tam13 – Uncharacterized protein tam13, Schizosaccharomyces pombe

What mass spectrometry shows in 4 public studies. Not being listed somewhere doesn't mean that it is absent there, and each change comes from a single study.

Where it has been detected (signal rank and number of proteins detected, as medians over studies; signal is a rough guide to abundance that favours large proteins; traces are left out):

• cultured cells	#1000 of 2400 (2 studies, 730 to 1400)

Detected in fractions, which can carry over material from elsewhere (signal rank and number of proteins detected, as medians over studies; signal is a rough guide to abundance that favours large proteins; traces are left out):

• cultured cells, culture medium	#100 of 2800 (1 study)

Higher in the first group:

• Schizosaccharomyces pombe whole-cell lysates | phosphate-free medium for 4 h vs before starvation | 3-fold
• Schizosaccharomyces pombe whole-cell lysates | phosphate-free medium for 8 h vs before starvation | 6-fold
• Schizosaccharomyces pombe whole-cell lysates | phosphate-free medium for 12 h vs before starvation | 6.8-fold
• Schizosaccharomyces pombe whole-cell lysates | phosphate-free medium for 24 h vs before starvation | 7.3-fold

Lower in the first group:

• fission yeast p41-nmt1:slp1 cells grown in EMM | thiamine (6 h, slp1 repression) vs 0 h | 2.9-fold (n=4)